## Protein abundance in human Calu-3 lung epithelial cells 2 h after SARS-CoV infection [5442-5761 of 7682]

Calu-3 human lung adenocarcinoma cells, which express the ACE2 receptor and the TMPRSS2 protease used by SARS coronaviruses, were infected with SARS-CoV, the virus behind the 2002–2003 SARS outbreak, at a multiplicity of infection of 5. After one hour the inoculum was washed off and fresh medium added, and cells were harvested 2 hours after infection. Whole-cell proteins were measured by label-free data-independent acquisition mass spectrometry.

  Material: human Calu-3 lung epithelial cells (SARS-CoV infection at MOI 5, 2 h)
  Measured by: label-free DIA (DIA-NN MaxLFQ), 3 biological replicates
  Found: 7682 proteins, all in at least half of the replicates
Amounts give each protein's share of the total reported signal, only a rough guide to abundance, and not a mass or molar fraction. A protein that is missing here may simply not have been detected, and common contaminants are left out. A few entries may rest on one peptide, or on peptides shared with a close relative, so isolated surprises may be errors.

| Rank | Gene | Protein | Share (ppm) | Found in |
| --- | --- | --- | --- | --- |
| 5442 | BECN1 | Beclin-1 | 12 | 3/3 |
| 5443 | PPP1R37 | Protein phosphatase 1 regulatory subunit 37 | 12 | 3/3 |
| 5444 | SPAG1 | Sperm-associated antigen 1 | 12 | 3/3 |
| 5445 | INO80E | INO80 complex subunit E | 12 | 3/3 |
| 5446 | MLST8 | Target of rapamycin complex subunit LST8 | 12 | 3/3 |
| 5447 | USP36 | Ubiquitin carboxyl-terminal hydrolase 36 | 12 | 3/3 |
| 5448 | SHOC2 | Leucine-rich repeat protein SHOC-2 | 12 | 3/3 |
| 5449 | C19orf25 | UPF0449 protein C19orf25 | 12 | 3/3 |
| 5450 | GLCE | D-glucuronyl C5-epimerase | 12 | 3/3 |
| 5451 | KCTD5 | BTB/POZ domain-containing protein KCTD5 | 12 | 3/3 |
| 5452 | TMEM102 | Transmembrane protein 102 | 12 | 3/3 |
| 5453 | RFX5 | DNA-binding protein RFX5 | 12 | 3/3 |
| 5454 | PLPP5 | Phospholipid phosphatase 5 | 12 | 3/3 |
| 5455 | MAFK | Transcription factor MafK | 12 | 3/3 |
| 5456 | TRPT1 | tRNA 2'-phosphotransferase 1 | 12 | 3/3 |
| 5457 | TMEM38B | Trimeric intracellular cation channel type B | 12 | 3/3 |
| 5458 | IBTK | Inhibitor of Bruton tyrosine kinase | 12 | 3/3 |
| 5459 | EPN3 | Epsin-3 | 12 | 3/3 |
| 5460 | NAB2 | NGFI-A-binding protein 2 | 12 | 3/3 |
| 5461 | QSER1 | Glutamine and serine-rich protein 1 | 12 | 3/3 |
| 5462 | CCDC120 | Coiled-coil domain-containing protein 120 | 12 | 3/3 |
| 5463 | LYN | Tyrosine-protein kinase Lyn | 12 | 3/3 |
| 5464 | DHRS13 | Dehydrogenase/reductase SDR family member 13 | 12 | 3/3 |
| 5465 | IFT172 | Intraflagellar transport protein 172 homolog | 12 | 3/3 |
| 5466 | TGFB1I1 | Transforming growth factor beta-1-induced transcript 1 protein | 11 | 3/3 |
| 5467 | TSC22D1 | TSC22 domain family protein 1 | 11 | 3/3 |
| 5468 | UGCG | Ceramide glucosyltransferase | 11 | 3/3 |
| 5469 | MALSU1 | Mitochondrial assembly of ribosomal large subunit protein 1 | 11 | 3/3 |
| 5470 | TSC2 | Tuberin | 11 | 3/3 |
| 5471 | NME6 | Nucleoside diphosphate kinase 6 | 11 | 3/3 |
| 5472 | HSPA1L | Heat shock 70 kDa protein 1-like | 11 | 3/3 |
| 5473 | DNAJC17 | DnaJ homolog subfamily C member 17 | 11 | 3/3 |
| 5474 | SEC22A | Vesicle-trafficking protein SEC22a | 11 | 3/3 |
| 5475 | TMEM258 | Dolichyl-diphosphooligosaccharide--protein glycosyltransferase subunit TMEM258 | 11 | 3/3 |
| 5476 | PLA2G15 | Lysosomal phospholipase A and acyltransferase | 11 | 3/3 |
| 5477 | PTPN14 | Tyrosine-protein phosphatase non-receptor type 14 | 11 | 3/3 |
| 5478 | SOD3 | Extracellular superoxide dismutase [Cu-Zn] | 11 | 3/3 |
| 5479 | NCAPH2 | Condensin-2 complex subunit H2 | 11 | 3/3 |
| 5480 | LTN1 | E3 ubiquitin-protein ligase listerin | 11 | 3/3 |
| 5481 | MORC3 | MORC family CW-type zinc finger protein 3 | 11 | 3/3 |
| 5482 | C5orf24 | UPF0461 protein C5orf24 | 11 | 3/3 |
| 5483 | SLC16A7 | Monocarboxylate transporter 2 | 11 | 3/3 |
| 5484 | DCAKD | Dephospho-CoA kinase domain-containing protein | 11 | 3/3 |
| 5485 | SLC49A4 | Solute carrier family 49 member 4 | 11 | 3/3 |
| 5486 | ABCB8 | Mitochondrial potassium channel ATP-binding subunit | 11 | 3/3 |
| 5487 | ASAP1 | Arf-GAP with SH3 domain, ANK repeat and PH domain-containing protein 1 | 11 | 3/3 |
| 5488 | IKBKB | Inhibitor of nuclear factor kappa-B kinase subunit beta | 11 | 3/3 |
| 5489 | TAOK2 | Serine/threonine-protein kinase TAO2 | 11 | 3/3 |
| 5490 | NHEJ1 | Non-homologous end-joining factor 1 | 11 | 3/3 |
| 5491 | FOSL2 | Fos-related antigen 2 | 11 | 3/3 |
| 5492 | TRMU | Mitochondrial tRNA-specific 2-thiouridylase 1 | 11 | 3/3 |
| 5493 | UQCR11 | Cytochrome b-c1 complex subunit 10 | 11 | 3/3 |
| 5494 | FOXA1 | Hepatocyte nuclear factor 3-alpha | 11 | 3/3 |
| 5495 | MASTL | Serine/threonine-protein kinase greatwall | 11 | 3/3 |
| 5496 | USP48 | Ubiquitin carboxyl-terminal hydrolase 48 | 11 | 3/3 |
| 5497 | PRKAA2 | 5'-AMP-activated protein kinase catalytic subunit alpha-2 | 11 | 3/3 |
| 5498 | GJA1 | Gap junction alpha-1 protein | 11 | 3/3 |
| 5499 | KCTD1 | BTB/POZ domain-containing protein KCTD1 | 11 | 3/3 |
| 5500 | OTUD4 | OTU domain-containing protein 4 | 11 | 3/3 |
| 5501 | REL | Proto-oncogene c-Rel | 11 | 3/3 |
| 5502 | NHERF2 | Na(+)/H(+) exchange regulatory cofactor NHE-RF2 | 11 | 3/3 |
| 5503 | FAM13A | Protein FAM13A | 11 | 2/3 |
| 5504 | HERC1 | Probable E3 ubiquitin-protein ligase HERC1 | 11 | 3/3 |
| 5505 | MAN2C1 | Alpha-mannosidase 2C1 | 11 | 3/3 |
| 5506 | NRBP2 | Nuclear receptor-binding protein 2 | 11 | 3/3 |
| 5507 | DOCK9 | Dedicator of cytokinesis protein 9 | 11 | 3/3 |
| 5508 | ADGRL2 | Adhesion G protein-coupled receptor L2 | 11 | 3/3 |
| 5509 | AREG | Amphiregulin | 11 | 3/3 |
| 5510 | ANAPC13 | Anaphase-promoting complex subunit 13 | 11 | 3/3 |
| 5511 | SLC30A9 | Proton-coupled zinc antiporter SLC30A9, mitochondrial | 11 | 3/3 |
| 5512 | STARD7 | StAR-related lipid transfer protein 7, mitochondrial | 11 | 3/3 |
| 5513 | NSMCE4A | Non-structural maintenance of chromosomes element 4 homolog A | 11 | 3/3 |
| 5514 | CNNM3 | Metal transporter CNNM3 | 11 | 3/3 |
| 5515 | Mgu | Uroporphyrinogen-III synthase | 11 | 3/3 |
| 5516 | WDR45 | WD repeat domain phosphoinositide-interacting protein 4 | 11 | 3/3 |
| 5517 | ELOA | Elongin-A | 11 | 3/3 |
| 5518 | FAM118A | Protein FAM118A | 11 | 3/3 |
| 5519 | CHEK1 | Serine/threonine-protein kinase Chk1 | 11 | 3/3 |
| 5520 | DYNLT3 | Dynein light chain Tctex-type 3 | 11 | 3/3 |
| 5521 | RAB2B | Ras-related protein Rab-2B | 11 | 3/3 |
| 5522 | ERCC3 | General transcription and DNA repair factor IIH helicase/translocase subunit XPB | 11 | 3/3 |
| 5523 | TIMELESS | Protein timeless homolog | 11 | 3/3 |
| 5524 | MTR | Methionine synthase | 11 | 3/3 |
| 5525 | POLR1H | DNA-directed RNA polymerase I subunit RPA12 | 11 | 3/3 |
| 5526 | KDM4A | Lysine-specific demethylase 4A | 11 | 3/3 |
| 5527 | PTGFRN | Prostaglandin F2 receptor negative regulator | 11 | 3/3 |
| 5528 | SEPTIN6 | Septin-6 | 11 | 3/3 |
| 5529 | APOBEC3F | DNA dC->dU-editing enzyme APOBEC-3F | 11 | 3/3 |
| 5530 | TRAFD1 | TRAF-type zinc finger domain-containing protein 1 | 11 | 3/3 |
| 5531 | PLXNA1 | Plexin-A1 | 11 | 3/3 |
| 5532 | CADM4 | Cell adhesion molecule 4 | 11 | 3/3 |
| 5533 | NPEPL1 | Probable aminopeptidase NPEPL1 | 11 | 3/3 |
| 5534 | ZNF384 | Zinc finger protein 384 | 11 | 3/3 |
| 5535 | FAM110C | Protein FAM110C | 11 | 3/3 |
| 5536 | DDX60L | Probable ATP-dependent RNA helicase DDX60-like | 11 | 3/3 |
| 5537 | FCHSD1 | F-BAR and double SH3 domains protein 1 | 11 | 3/3 |
| 5538 | ZMIZ2 | Zinc finger MIZ domain-containing protein 2 | 11 | 3/3 |
| 5539 | HYCC2 | Hyccin 2 | 11 | 3/3 |
| 5540 | FAM83F | Protein FAM83F | 11 | 3/3 |
| 5541 | FKBP15 | FK506-binding protein 15 | 11 | 3/3 |
| 5542 | DHX34 | Probable ATP-dependent RNA helicase DHX34 | 11 | 3/3 |
| 5543 | TTC39A | Tetratricopeptide repeat protein 39A | 11 | 3/3 |
| 5544 | COIL | Coilin | 11 | 3/3 |
| 5545 | DPH5 | Diphthine methyl ester synthase | 11 | 3/3 |
| 5546 | TRABD | TraB domain-containing protein | 11 | 3/3 |
| 5547 | STK17B | Serine/threonine-protein kinase 17B | 11 | 3/3 |
| 5548 | POGK | Pogo transposable element with KRAB domain | 11 | 3/3 |
| 5549 | JMJD8 | JmjC domain-containing protein 8 | 11 | 3/3 |
| 5550 | VPS8 | Vacuolar protein sorting-associated protein 8 homolog | 11 | 3/3 |
| 5551 | FCSK | L-fucose kinase | 11 | 3/3 |
| 5552 | TAF10 | Transcription initiation factor TFIID subunit 10 | 11 | 3/3 |
| 5553 | HOMER2 | Homer protein homolog 2 | 11 | 3/3 |
| 5554 | PRPF39 | Pre-mRNA-processing factor 39 | 11 | 3/3 |
| 5555 | MTERF4 | Transcription termination factor 4, mitochondrial | 11 | 3/3 |
| 5556 | ENTPD4 | Ectonucleoside triphosphate diphosphohydrolase 4 | 11 | 3/3 |
| 5557 | CPM | Carboxypeptidase M | 11 | 3/3 |
| 5558 | RIOX2 | Ribosomal oxygenase 2 | 11 | 3/3 |
| 5559 | CBR3 | Carbonyl reductase [NADPH] 3 | 11 | 3/3 |
| 5560 | TRIT1 | tRNA dimethylallyltransferase | 11 | 3/3 |
| 5561 | MMP15 | Matrix metalloproteinase-15 | 11 | 3/3 |
| 5562 | INTS4 | Integrator complex subunit 4 | 11 | 3/3 |
| 5563 | VPS37C | Vacuolar protein sorting-associated protein 37C | 11 | 3/3 |
| 5564 | PNPLA4 | Patatin-like phospholipase domain-containing protein 4 | 11 | 3/3 |
| 5565 | MRFAP1 | MORF4 family-associated protein 1 | 11 | 3/3 |
| 5566 | RIPK1 | Receptor-interacting serine/threonine-protein kinase 1 | 11 | 3/3 |
| 5567 | EPM2AIP1 | EPM2A-interacting protein 1 | 11 | 3/3 |
| 5568 | RPUSD3 | Mitochondrial mRNA pseudouridine synthase RPUSD3 | 11 | 3/3 |
| 5569 | TIMP3 | Metalloproteinase inhibitor 3 | 11 | 3/3 |
| 5570 | PNISR | Arginine/serine-rich protein PNISR | 11 | 3/3 |
| 5571 | GINS1 | DNA replication complex GINS protein PSF1 | 11 | 3/3 |
| 5572 | TDP1 | Tyrosyl-DNA phosphodiesterase 1 | 11 | 3/3 |
| 5573 | ATXN1L | Ataxin-1-like | 11 | 3/3 |
| 5574 | CCDC127 | Coiled-coil domain-containing protein 127 | 11 | 3/3 |
| 5575 | PRSS23 | Serine protease 23 | 11 | 3/3 |
| 5576 | XPR1 | Solute carrier family 53 member 1 | 11 | 3/3 |
| 5577 | RIPOR1 | Rho family-interacting cell polarization regulator 1 | 11 | 3/3 |
| 5578 | FARS2 | Phenylalanine--tRNA ligase, mitochondrial | 11 | 3/3 |
| 5579 | MINK1 | Misshapen-like kinase 1 | 11 | 3/3 |
| 5580 | FBRSL1 | Fibrosin-1-like protein | 11 | 3/3 |
| 5581 | NVL | Nuclear valosin-containing protein-like | 11 | 3/3 |
| 5582 | POLD4 | DNA polymerase delta subunit 4 | 11 | 3/3 |
| 5583 | FAM83D | Protein FAM83D | 11 | 3/3 |
| 5584 | MKLN1 | Muskelin | 11 | 3/3 |
| 5585 | AP4S1 | AP-4 complex subunit sigma-1 | 11 | 3/3 |
| 5586 | UBE2E1 | Ubiquitin-conjugating enzyme E2 E1 | 11 | 3/3 |
| 5587 | CHD2 | Chromodomain-helicase-DNA-binding protein 2 | 11 | 3/3 |
| 5588 | SHANK2 | SH3 and multiple ankyrin repeat domains protein 2 | 11 | 3/3 |
| 5589 | UBE4B | Ubiquitin conjugation factor E4 B | 11 | 3/3 |
| 5590 | IGFBP7 | Insulin-like growth factor-binding protein 7 | 11 | 3/3 |
| 5591 | SMC5 | Structural maintenance of chromosomes protein 5 | 11 | 3/3 |
| 5592 | CYTH2 | Cytohesin-2 | 11 | 3/3 |
| 5593 | ABI2 | Abl interactor 2 | 11 | 3/3 |
| 5594 | CA13 | Carbonic anhydrase 13 | 11 | 3/3 |
| 5595 | DAPK3 | Death-associated protein kinase 3 | 11 | 3/3 |
| 5596 | CCDC91 | Coiled-coil domain-containing protein 91 | 11 | 3/3 |
| 5597 | DKK1 | Dickkopf-related protein 1 | 11 | 3/3 |
| 5598 | GPR108 | Protein GPR108 | 11 | 3/3 |
| 5599 | CRYL1 | Lambda-crystallin homolog | 11 | 3/3 |
| 5600 | EPB41L5 | Band 4.1-like protein 5 | 11 | 3/3 |
| 5601 | CEP43 | Centrosomal protein 43 | 11 | 3/3 |
| 5602 | CHD8 | Chromodomain-helicase-DNA-binding protein 8 | 11 | 3/3 |
| 5603 | RHOQ | Rho-related GTP-binding protein RhoQ | 11 | 2/3 |
| 5604 | CDPF1 | Cysteine-rich DPF motif domain-containing protein 1 | 11 | 3/3 |
| 5605 | FHIP2A | FHF complex subunit HOOK interacting protein 2A | 11 | 3/3 |
| 5606 | RBMX2 | RNA-binding motif protein, X-linked 2 | 11 | 3/3 |
| 5607 | RAI1 | Retinoic acid-induced protein 1 | 11 | 3/3 |
| 5608 | PIEZO1 | Piezo-type mechanosensitive ion channel component 1 | 11 | 3/3 |
| 5609 | PRR15L | Proline-rich protein 15-like protein | 11 | 3/3 |
| 5610 | PITPNM1 | Membrane-associated phosphatidylinositol transfer protein 1 | 11 | 3/3 |
| 5611 | PLD1 | Phospholipase D1 | 11 | 3/3 |
| 5612 | ENDOG | Endonuclease G, mitochondrial | 11 | 3/3 |
| 5613 | HOMER3 | Homer protein homolog 3 | 11 | 3/3 |
| 5614 | RALBP1 | RalA-binding protein 1 | 11 | 3/3 |
| 5615 | CHPF2 | Chondroitin sulfate glucuronyltransferase | 11 | 3/3 |
| 5616 | RBKS | Ribokinase | 11 | 3/3 |
| 5617 | CEP131 | Centrosomal protein of 131 kDa | 11 | 3/3 |
| 5618 | ATP13A3 | Polyamine-transporting ATPase 13A3 | 11 | 3/3 |
| 5619 | LSM5 | U6 snRNA-associated Sm-like protein LSm5 | 11 | 3/3 |
| 5620 | AGAP1 | Arf-GAP with GTPase, ANK repeat and PH domain-containing protein 1 | 11 | 3/3 |
| 5621 | C3orf33 | Protein C3orf33 | 11 | 3/3 |
| 5622 | SIPA1 | Signal-induced proliferation-associated protein 1 | 11 | 3/3 |
| 5623 | UNK | RING finger protein unkempt homolog | 11 | 3/3 |
| 5624 | CDKN1A | Cyclin-dependent kinase inhibitor 1 | 11 | 3/3 |
| 5625 | FBXO21 | F-box only protein 21 | 11 | 3/3 |
| 5626 | OMA1 | Metalloendopeptidase OMA1, mitochondrial | 11 | 3/3 |
| 5627 | FBXL6 | F-box/LRR-repeat protein 6 | 11 | 3/3 |
| 5628 | CRYBG2 | Beta/gamma crystallin domain-containing protein 2 | 11 | 3/3 |
| 5629 | SLC25A17 | Peroxisomal membrane protein PMP34 | 11 | 3/3 |
| 5630 | SPDL1 | Protein Spindly | 11 | 3/3 |
| 5631 | CYP24A1 | 1,25-dihydroxyvitamin D(3) 24-hydroxylase, mitochondrial | 11 | 3/3 |
| 5632 | METTL14 | N(6)-adenosine-methyltransferase non-catalytic subunit METTL14 | 11 | 3/3 |
| 5633 | RBM45 | RNA-binding protein 45 | 11 | 3/3 |
| 5634 | LRRC41 | Leucine-rich repeat-containing protein 41 | 11 | 3/3 |
| 5635 | HIRA | Protein HIRA | 11 | 3/3 |
| 5636 | OSGEPL1 | tRNA N6-adenosine threonylcarbamoyltransferase, mitochondrial | 11 | 3/3 |
| 5637 | DUSP14 | Dual specificity protein phosphatase 14 | 11 | 3/3 |
| 5638 | EXTL3 | Exostosin-like 3 | 11 | 3/3 |
| 5639 | CENPC | Centromere protein C | 11 | 3/3 |
| 5640 | ATAD3B | ATPase family AAA domain-containing protein 3B | 11 | 2/3 |
| 5641 | FADS1 | Acyl-CoA (8-3)-desaturase | 11 | 3/3 |
| 5642 | ATP2C2 | Calcium-transporting ATPase type 2C member 2 | 11 | 2/3 |
| 5643 | METTL16 | RNA N(6)-adenosine-methyltransferase METTL16 | 11 | 3/3 |
| 5644 | PTPRA | Receptor-type tyrosine-protein phosphatase alpha | 11 | 3/3 |
| 5645 | SARAF | Store-operated calcium entry-associated regulatory factor | 11 | 3/3 |
| 5646 | GRAMD2B | GRAM domain-containing protein 2B | 11 | 3/3 |
| 5647 | CDH3 | Cadherin-3 | 11 | 3/3 |
| 5648 | SHCBP1 | SHC SH2 domain-binding protein 1 | 11 | 3/3 |
| 5649 | CASKIN2 | Caskin-2 | 11 | 3/3 |
| 5650 | RNF2 | E3 ubiquitin-protein ligase RING2 | 11 | 3/3 |
| 5651 | ABHD2 | Monoacylglycerol lipase ABHD2 | 11 | 3/3 |
| 5652 | TRIM33 | E3 ubiquitin-protein ligase TRIM33 | 11 | 3/3 |
| 5653 | ATG2A | Autophagy-related protein 2 homolog A | 11 | 3/3 |
| 5654 | INTS14 | Integrator complex subunit 14 | 11 | 3/3 |
| 5655 | TONSL | Tonsoku-like protein | 11 | 3/3 |
| 5656 | CNEP1R1 | Nuclear envelope phosphatase-regulatory subunit 1 | 10 | 3/3 |
| 5657 | NDOR1 | NADPH-dependent diflavin oxidoreductase 1 | 10 | 3/3 |
| 5658 | SPECC1L | Cytospin-A | 10 | 3/3 |
| 5659 | R3HDM2 | R3H domain-containing protein 2 | 10 | 3/3 |
| 5660 | CLSTN1 | Calsyntenin-1 | 10 | 3/3 |
| 5661 | TLE3 | Transducin-like enhancer protein 3 | 10 | 3/3 |
| 5662 | BBS4 | BBSome complex member BBS4 | 10 | 3/3 |
| 5663 | CDA | Cytidine deaminase | 10 | 3/3 |
| 5664 | MIER1 | Mesoderm induction early response protein 1 | 10 | 3/3 |
| 5665 | CNTNAP3B | Contactin-associated protein-like 3B | 10 | 3/3 |
| 5666 | MT-CO3 | Cytochrome c oxidase subunit 3 | 10 | 3/3 |
| 5667 | CDC26 | Anaphase-promoting complex subunit CDC26 | 10 | 3/3 |
| 5668 | BET1 | BET1 homolog | 10 | 3/3 |
| 5669 | DCAF11 | DDB1- and CUL4-associated factor 11 | 10 | 3/3 |
| 5670 | FARP2 | FERM, ARHGEF and pleckstrin domain-containing protein 2 | 10 | 3/3 |
| 5671 | POLR3E | DNA-directed RNA polymerase III subunit RPC5 | 10 | 3/3 |
| 5672 | KIF21A | Kinesin-like protein KIF21A | 10 | 3/3 |
| 5673 | CKAP2 | Cytoskeleton-associated protein 2 | 10 | 3/3 |
| 5674 | DYM | Dymeclin | 10 | 3/3 |
| 5675 | LMBRD1 | Lysosomal cobalamin transport escort protein LMBD1 | 10 | 3/3 |
| 5676 | DLG5 | Disks large homolog 5 | 10 | 3/3 |
| 5677 | AKAP11 | A-kinase anchor protein 11 | 10 | 3/3 |
| 5678 | TTC13 | Tetratricopeptide repeat protein 13 | 10 | 3/3 |
| 5679 | CDKN2C | Cyclin-dependent kinase 4 inhibitor C | 10 | 3/3 |
| 5680 | PDE3A | cGMP-inhibited 3',5'-cyclic phosphodiesterase 3A | 10 | 3/3 |
| 5681 | XYLB | Xylulose kinase | 10 | 3/3 |
| 5682 | MRTFA | Phosphatase and actin regulator | 10 | 3/3 |
| 5683 | HPS6 | BLOC-2 complex member HPS6 | 10 | 3/3 |
| 5684 | CCND1 | G1/S-specific cyclin-D1 | 10 | 3/3 |
| 5685 | RNF41 | E3 ubiquitin-protein ligase NRDP1 | 10 | 3/3 |
| 5686 | MPHOSPH8 | M-phase phosphoprotein 8 | 10 | 3/3 |
| 5687 | BRMS1 | Breast cancer metastasis-suppressor 1 | 10 | 3/3 |
| 5688 | THEM4 | Acyl-coenzyme A thioesterase THEM4 | 10 | 3/3 |
| 5689 | SMIM12 | Small integral membrane protein 12 | 10 | 3/3 |
| 5690 | TMEM168 | Transmembrane protein 168 | 10 | 3/3 |
| 5691 | PCMTD1 | Protein-L-isoaspartate O-methyltransferase domain-containing protein 1 | 10 | 3/3 |
| 5692 | ECHDC2 | Enoyl-CoA hydratase domain-containing protein 2, mitochondrial | 10 | 3/3 |
| 5693 | CDC6 | Cell division control protein 6 homolog | 10 | 3/3 |
| 5694 | XYLT2 | Xylosyltransferase 2 | 10 | 3/3 |
| 5695 | USP4 | Ubiquitin carboxyl-terminal hydrolase 4 | 10 | 3/3 |
| 5696 | C2orf49 | Ashwin | 10 | 3/3 |
| 5697 | LRSAM1 | E3 ubiquitin-protein ligase LRSAM1 | 10 | 3/3 |
| 5698 | MED30 | Mediator of RNA polymerase II transcription subunit 30 | 10 | 3/3 |
| 5699 | CHUK | Inhibitor of nuclear factor kappa-B kinase subunit alpha | 10 | 3/3 |
| 5700 | RAB11B | Ras-related protein Rab-11B | 10 | 3/3 |
| 5701 | TOB1 | Protein Tob1 | 10 | 3/3 |
| 5702 | JMJD4 | 2-oxoglutarate and iron-dependent oxygenase JMJD4 | 10 | 3/3 |
| 5703 | SP1 | Transcription factor Sp1 | 10 | 3/3 |
| 5704 | PGCKA1 | PDCD10 and GCKIII kinases-associated protein 1 | 10 | 3/3 |
| 5705 | CMIP | C-Maf-inducing protein | 10 | 3/3 |
| 5706 | PDCL | Phosducin-like protein | 10 | 3/3 |
| 5707 | PRDM2 | PR domain zinc finger protein 2 | 10 | 3/3 |
| 5708 | TRIM13 | E3 ubiquitin-protein ligase TRIM13 | 10 | 3/3 |
| 5709 | CNKSR1 | Connector enhancer of kinase suppressor of ras 1 | 10 | 3/3 |
| 5710 | ARMH3 | Armadillo-like helical domain-containing protein 3 | 10 | 3/3 |
| 5711 | PRTFDC1 | Phosphoribosyltransferase domain-containing protein 1 | 10 | 2/3 |
| 5712 | WASH6P | WAS protein family homolog 6 | 10 | 3/3 |
| 5713 | CXCL16 | C-X-C motif chemokine 16 | 10 | 3/3 |
| 5714 | SH3BP5L | SH3 domain-binding protein 5-like | 10 | 3/3 |
| 5715 | LMBRD2 | G-protein coupled receptor-associated protein LMBRD2 | 10 | 3/3 |
| 5716 | PI4KB | Phosphatidylinositol 4-kinase beta | 10 | 3/3 |
| 5717 | RBPJ | Recombining binding protein suppressor of hairless | 10 | 3/3 |
| 5718 | EYA4 | Protein phosphatase EYA4 | 10 | 3/3 |
| 5719 | MANBA | Beta-mannosidase | 10 | 3/3 |
| 5720 | BLOC1S3 | Biogenesis of lysosome-related organelles complex 1 subunit 3 | 10 | 3/3 |
| 5721 | MPLKIP | M-phase-specific PLK1-interacting protein | 10 | 3/3 |
| 5722 | GCFC2 | Intron Large complex component GCFC2 | 10 | 3/3 |
| 5723 | PRCP | Lysosomal Pro-X carboxypeptidase | 10 | 3/3 |
| 5724 | SLC12A9 | Solute carrier family 12 member 9 | 10 | 3/3 |
| 5725 | CFAP45 | Cilia- and flagella-associated protein 45 | 10 | 3/3 |
| 5726 | PHC2 | Polyhomeotic-like protein 2 | 10 | 3/3 |
| 5727 | PIGX | GPI alpha-1,4-mannosyltransferase I, stabilizing subunit | 10 | 3/3 |
| 5728 | PRIM2 | DNA primase large subunit | 10 | 3/3 |
| 5729 | NUSAP1 | Nucleolar and spindle-associated protein 1 | 10 | 3/3 |
| 5730 | ZZEF1 | Zinc finger ZZ-type and EF-hand domain-containing protein 1 | 10 | 3/3 |
| 5731 | HNF4A | Hepatocyte nuclear factor 4-alpha | 10 | 3/3 |
| 5732 | TOM1L2 | TOM1-like protein 2 | 10 | 3/3 |
| 5733 | PPP2R1B | Serine/threonine-protein phosphatase 2A 65 kDa regulatory subunit A beta isoform | 10 | 3/3 |
| 5734 | SMAGP | Small cell adhesion glycoprotein | 10 | 3/3 |
| 5735 | TMEM267 | Transmembrane protein 267 | 10 | 3/3 |
| 5736 | DCUN1D5 | DCN1-like protein 5 | 10 | 3/3 |
| 5737 | PRSS8 | Prostasin | 10 | 3/3 |
| 5738 | RSPH14 | Radial spoke head 14 homolog | 10 | 3/3 |
| 5739 | TUBGCP3 | Gamma-tubulin complex component 3 | 10 | 3/3 |
| 5740 | FBP2 | Fructose-1,6-bisphosphatase isozyme 2 | 10 | 3/3 |
| 5741 | USP33 | Ubiquitin carboxyl-terminal hydrolase 33 | 10 | 3/3 |
| 5742 | TBC1D22B | TBC1 domain family member 22B | 10 | 3/3 |
| 5743 | AURKA | Aurora kinase A | 10 | 3/3 |
| 5744 | ERICH1 | Glutamate-rich protein 1 | 10 | 2/3 |
| 5745 | HLA-E | HLA class I histocompatibility antigen, alpha chain E | 10 | 3/3 |
| 5746 | GTF3C6 | General transcription factor 3C polypeptide 6 | 10 | 3/3 |
| 5747 | RFK | Riboflavin kinase | 10 | 3/3 |
| 5748 | RABGEF1 | Rab5 GDP/GTP exchange factor | 9.9 | 3/3 |
| 5749 | MED16 | Mediator of RNA polymerase II transcription subunit 16 | 9.9 | 3/3 |
| 5750 | DENND6A | Protein DENND6A | 9.9 | 3/3 |
| 5751 | BLOC1S4 | Biogenesis of lysosome-related organelles complex 1 subunit 4 | 9.9 | 3/3 |
| 5752 | UBE3B | Ubiquitin-protein ligase E3B | 9.9 | 3/3 |
| 5753 | SEMA4B | Semaphorin-4B | 9.9 | 3/3 |
| 5754 | RAB11FIP5 | Rab11 family-interacting protein 5 | 9.9 | 3/3 |
| 5755 | POGLUT1 | Protein O-glucosyltransferase 1 | 9.9 | 3/3 |
| 5756 | ORMDL2 | ORM1-like protein 2 | 9.9 | 3/3 |
| 5757 | CBL | E3 ubiquitin-protein ligase CBL | 9.9 | 3/3 |
| 5758 | ZNF318 | Zinc finger protein 318 | 9.9 | 3/3 |
| 5759 | ISG20L2 | Interferon-stimulated 20 kDa exonuclease-like 2 | 9.9 | 3/3 |
| 5760 | MTMR14 | Phosphatidylinositol-3,5-bisphosphate 3-phosphatase MTMR14 | 9.9 | 3/3 |
| 5761 | LGALS7 | Galectin-7 | 9.9 | 3/3 |